esxB, Type VII secretion system extracellular protein B in Staphylococcus aureus

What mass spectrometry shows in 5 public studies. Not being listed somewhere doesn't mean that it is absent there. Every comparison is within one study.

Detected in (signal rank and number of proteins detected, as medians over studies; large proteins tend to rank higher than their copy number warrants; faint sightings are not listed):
- cultured cells	rank 1400 of 1900 (1 study)

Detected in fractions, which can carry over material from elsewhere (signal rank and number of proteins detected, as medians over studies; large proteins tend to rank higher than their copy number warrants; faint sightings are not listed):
- cultured cells, culture medium	rank 310 of 1400 (1 study)

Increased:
- Staphylococcus aureus NCTC 8325 cultures in stationary growth phase | 3.13 µM I16 vs DMSO, stationary phase | 1.9-fold (n=3)
- Staphylococcus aureus USA300 JE2 cultures in BHI broth | cefazolin (16 µg/mL) vs untreated | 3.2-fold (n=3)
- Staphylococcus aureus JE2 (MRSA) cultures grown on agar | growth in milk vs growth on BHI | 2.6-fold (n=5)
- Staphylococcus aureus JE2 (MRSA) cultures grown on agar | growth in milk vs growth on bovine serum | quantified only in Milk (n=5)

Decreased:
- Staphylococcus aureus USA300 JE2 strains grown in Mueller-Hinton broth | monensin-resistant mutant 2 vs susceptible parent strain | 2-fold (n=2)
- Staphylococcus aureus USA300 JE2 strains grown in Mueller-Hinton broth | monensin-resistant mutant 3 vs susceptible parent strain | 2.2-fold (n=2)
- Staphylococcus aureus USA300 JE2 strains grown in Mueller-Hinton broth | monensin-resistant mutant 4 vs susceptible parent strain | 1.6-fold (n=2)
- cells of Staphylococcus aureus USA300 LAC grown in TSB | 16 h vs 3 h of growth | 2.1-fold (n=4)
- secreted proteins from Staphylococcus aureus USA300 LAC cultures grown in TSB | 16 h vs 3 h of growth | 2.4-fold (n=4)